## Oryza sativa Os05g0574400 – Malate dehydrogenase [Q6F361]

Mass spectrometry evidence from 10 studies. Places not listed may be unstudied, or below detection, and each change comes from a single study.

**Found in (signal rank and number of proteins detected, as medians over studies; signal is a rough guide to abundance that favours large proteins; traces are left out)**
shoot [#57 of 4300 (1 study)]
shoot (Oryza sativa with Rhizoctonia solani) [#58 of 4300 (1 study)]
seedling [#99 of 4200 (1 study)]
leaf (Oryza sativa with Schizotetranychus oryzae) [#68 of 510 (1 study)]
leaf [#420 of 6800 (6 studies, 74 to 880)]
cultured cells [#350 of 1900 (1 study)]
seed [#630 of 6000 (1 study)]

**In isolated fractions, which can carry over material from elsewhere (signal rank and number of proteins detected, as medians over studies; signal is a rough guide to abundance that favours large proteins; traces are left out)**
mature grain, starch granules [#120 of 1200 (1 study)]
shoot, extracellular vesicles (Oryza sativa with Rhizoctonia solani) [#590 of 3300 (1 study)]
shoot, extracellular vesicles [#690 of 3900 (1 study)]

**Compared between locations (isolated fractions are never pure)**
Oryza sativa; seed vs leaf: 1.6-fold lower (n=3)